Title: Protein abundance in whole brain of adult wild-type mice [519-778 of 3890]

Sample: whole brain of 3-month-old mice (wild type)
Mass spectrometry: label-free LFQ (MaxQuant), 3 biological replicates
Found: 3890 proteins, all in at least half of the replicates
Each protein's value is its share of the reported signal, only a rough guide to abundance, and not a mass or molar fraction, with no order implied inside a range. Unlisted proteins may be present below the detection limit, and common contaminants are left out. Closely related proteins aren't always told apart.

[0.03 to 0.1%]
Acaa2 [Q8BWT1]
Adam22 [Q9R1V6]
Add3 [Q9QYB5]
Alcam [Q61490]
Aldh1a1 [P24549]
Aldh7a1 [Q9DBF1]
Aldh9a1 [Q9JLJ2]
Anp32a [O35381]
Ap2s1 [P62743]
Ap3b2 [Q9JME5]
Ap3d1 [O54774]
Apoe [P08226]
Arpc3 [Q9JM76]
Asrgl1 [Q8C0M9]
Atp6v1g2 [Q9WTT4]
Auh [Q9JLZ3]
Bdh1 [Q80XN0]
Bpnt1 [Q9Z0S1]
C1qbp [O35658]
Cacna2d1 [O08532]
Cdc42 [P60766]
Clasp2 [Q8BRT1]
Cndp2 [Q9D1A2]
Coro1c [Q9WUM4]
Cotl1 [Q9CQI6]
Cox7c [P17665]
Cplx2 [P84086]
Cpne6 [Q9Z140]
Csnk2a1 [Q60737]
Csrp1 [P97315]
Ctsd [P18242]
Cttn [Q60598]
Cyb5r3 [Q9DCN2]
Cyrib [Q921M7]
Ddx39b [Q9Z1N5]
Ddx5 [Q61656]
Dhx9 [O70133]
Dync1li1 [Q8R1Q8]
Echs1 [Q8BH95]
Eif4a2 [P10630]
Eif5a [P63242]
Gad1 [P48318]
Gad2 [P48320]
Ganab [Q8BHN3]
Glod4 [Q9CPV4]
Gnai1 [B2RSH2]
Gnas [P63094]
Gnaz [O70443]
Gpd1 [P13707]
Hnrnpr [Q8VHM5]
Hsd17b10 [O08756]
Idh1 [O88844]
Impa1 [O55023]
Kiaa0513 [Q8R0A7]
Kif21a [Q9QXL2]
Kif5c [P28738]
Kras [P32883]
Lasp1 [Q61792]
Lmna [P48678]
Lmnb1 [P14733]
Lrpprc [Q6PB66]
Lta4h [P24527]
Macroh2a1 [Q9QZQ8]
Maob [Q8BW75]
Map4 [P27546]
Me3 [Q8BMF3]
Mtatp8 [P03930]
Mtch2 [Q791V5]
Myl12b [Q3THE2]
Napa [Q9DB05]
Ncan [P55066]
Ndrg1 [Q62433]
Ndufa6 [Q9CQZ5]
Ndufb10 [Q9DCS9]
Ndufb4 [Q9CQC7]
Ndufs5 [Q99LY9]
Ndufs8 [Q8K3J1]
Npm1 [Q61937]
Nrxn3 [Q6P9K9]
Ola1 [Q9CZ30]
P4hb [P09103]
Palm [Q9Z0P4]
Pcsk1n [Q9QXV0]
Pgm2l1 [Q8CAA7]
Phyhip [Q8K0S0]
Prkar2a [P12367]
Psma1 [Q9R1P4]
Psma5 [Q9Z2U1]
Psma7 [Q9Z2U0]
Psmb6 [Q60692]
Psmd2 [Q8VDM4]
Pzp [Q61838]
Rab10 [P61027]
Rala [P63321]
Rgs7 [O54829]
Rida [P52760]
Rock2 [P70336]
Rpl4 [Q9D8E6]
Rplp0 [P14869]
Rplp2 [P99027]
Rps3 [P62908]
Rps4x [P62702]
Rufy3 [Q9D394]
Slc12a2 [P55012]
Slc8a2 [Q8K596]
St13 [Q99L47]
Tppp3 [Q9CRB6]
Vat1 [Q62465]
Vcl [Q64727]
Yars1 [Q91WQ3]

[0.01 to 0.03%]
Abi1 [Q8CBW3]
Abr [Q5SSL4]
Acot13 [Q9CQR4]
Actc1 [P68033]
Adk [P55264]
Ahcy [P50247]
Akap5 [D3YVF0]
Ank1 [Q02357]
Apoa1 [Q00623]
Arl8a [Q8VEH3]
Atic [Q9CWJ9]
Atl1 [Q8BH66]
Atp5mj [P56379]
Bcas1 [Q80YN3]
Bcat1 [P24288]
Ca8 [P28651]
Cadm1 [Q8R5M8]
Cadm4 [Q8R464]
Capn2 [O08529]
Cask [O70589]
Caskin1 [Q6P9K8]
Chchd3 [Q9CRB9]
Ckap5 [A2AGT5]
Cltb [Q6IRU5]
Cnrip1 [Q5M8N0]
Cops2 [P61202]
Cops4 [O88544]
Crip2 [Q9DCT8]
Ctsb [P10605]
Dars1 [Q922B2]
Dbnl [Q62418]
Ddb1 [Q3U1J4]
Ddx1 [Q91VR5]
Ddx3x/D1Pas1 [Q62167]
Dlg1 [D3Z3B8]
Dpp10 [Q6NXK7]
Eef1b [O70251]
Eif4h [Q9WUK2]
Enpp6 [Q8BGN3]
Eprs1 [Q8CGC7]
Fkbp1a [P26883]
Flot1 [O08917]
Flot2 [Q60634]
Gdap1 [O88741]
Gdap1l1 [Q8VE33]
Gh1 [P06880]
Gja1 [P23242]
Gmfb [Q9CQI3]
Gnb5 [P62881]
Grhpr [Q91Z53]
Grm3 [Q9QYS2]
Gsta4 [P24472]
H1-3/H1-2 [P43277]
Hadh [Q61425]
Hapln1 [Q9QUP5]
Hdhd2 [Q3UGR5]
Hibadh [Q99L13]
Hnrnpm [Q9D0E1]
Hyou1 [Q9JKR6]
Iars2 [Q8BIJ6]
Icam5 [Q60625]
Iqsec1 [Q8R0S2]
Kgd4 [Q9CQX8]
Kif2a [P28740]
Klc1 [O88447]
Lancl2 [Q9JJK2]
Lrp1 [Q91ZX7]
Map1lc3a [Q91VR7]
Marcks [P26645]
Me1 [P06801]
Mtnd5 [P03921]
Myo18a [Q9JMH9]
Myo1d [Q5SYD0]
Naca [P70670]
Nap1l1 [P28656]
Nbea [Q9EPN1]
Ncam2 [O35136]
Ndrg3 [Q9QYF9]
Ndufa13 [Q9ERS2]
Ndufa5 [Q9CPP6]
Ndufa7 [Q9Z1P6]
Ndufb5 [Q9CQH3]
Ndufb7 [Q9CR61]
Ndufb8 [Q9D6J5]
Ndufc2 [Q9CQ54]
Ndufs6 [P52503]
Ndufs7 [Q9DC70]
Nono [Q99K48]
Nrgn [P60761]
Nsfl1c [Q9CZ44]
Ntm [Q99PJ0]
Nudt3 [Q9JI46]
Oat [P29758]
Pals2 [Q9JLB0]
Pcbp2 [Q61990]
Pccb [Q99MN9]
Pdcd6ip [Q9WU78]
Pde1b [Q01065]
Pdhx [Q8BKZ9]
Pdxp [P60487]
Pgrmc1 [O55022]
Pi4ka [E9Q3L2]
Pls3 [Q99K51]
Ppa2 [Q91VM9]
Ppid [Q9CR16]
Ppp3cb [P48453]
Prkce [P16054]
Prxl2a [Q9CYH2]
Psma4 [Q9R1P0]
Psma6 [Q9QUM9]
Psmb5 [O55234]
Psmd1 [Q3TXS7]
Ptpa [P58389]
Ptpn11 [P35235]
Rab5a [Q9CQD1]
Rhob [P62746]
Rpl23a [P62751]
Rpl3 [P27659]
Rpl7a [P12970]
Rpn1 [Q91YQ5]
Rps12 [P63323]
Rps7 [P62082]
Rps8 [P62242]
Rps9 [Q6ZWN5]
Rtcb [Q99LF4]
S100b [P50114]
Samm50 [Q8BGH2]
Scn2a [B1AWN6]
Septin2 [P42208]
Serpina1a [P07758]
Set [Q9EQU5]
Sgip1 [Q8VD37]
Slc17a7 [Q3TXX4]
Slc4a10 [Q5DTL9]
Slc8a1 [P70414]
Snap47 [Q8R570]
Sptb [P15508]
Syngr3 [Q8R191]
Synpo [Q8CC35]
Taldo1 [Q93092]
Tardbp [Q921F2]
Tceal5 [Q8CCT4]
Tpp2 [Q64514]
Trim2 [Q9ESN6]
Tst [P52196]
Usp9x [P70398]
Vapb [Q9QY76]
Vcan [Q62059]
Wars1 [P32921]
Wasf1 [Q8R5H6]